INTS7 (Integrator complex subunit 7) in Gallus gallus

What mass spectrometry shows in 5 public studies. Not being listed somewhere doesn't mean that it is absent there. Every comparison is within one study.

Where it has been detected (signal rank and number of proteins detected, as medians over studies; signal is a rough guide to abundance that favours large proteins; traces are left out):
* DT40 cells	rank 1700 of 5100 (2 studies, 1600 to 1800)
* midbrain	rank 2500 of 5800 (1 study)
* bursa of Fabricius (Gallus gallus with Reticuloendotheliosis virus)	rank 2600 of 5600 (1 study)

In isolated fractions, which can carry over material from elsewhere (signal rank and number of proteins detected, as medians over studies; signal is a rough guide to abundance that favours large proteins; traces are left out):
* DT40 cells, chromatin	rank 1300 of 5700 (1 study)

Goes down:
* chondrogenic micromass cultures from chicken embryonic limb bud chondroprogenitor cells; day 15 vs day 1 of chondrogenic culture: 2× (n=3)